Cupin type-1 domain-containing protein (VIT_12s0034g01870), Vitis vinifera

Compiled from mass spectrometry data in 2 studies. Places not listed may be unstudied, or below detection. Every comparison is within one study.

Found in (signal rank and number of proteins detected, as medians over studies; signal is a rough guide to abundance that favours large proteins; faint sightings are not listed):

berry skin (Vitis vinifera with Vitis berlandieri with Vitis riparia)	no. 23 of 1000 (1 study)
berry skin	no. 35 of 1000 (1 study)
berry skin (Vitis vinifera with Vitis labrusca)	no. 48 of 820 (1 study)
leaf petiole (Vitis vinifera with Grapevine red blotch virus)	no. 340 of 4000 (1 study)
leaf petiole	no. 380 of 3900 (1 study)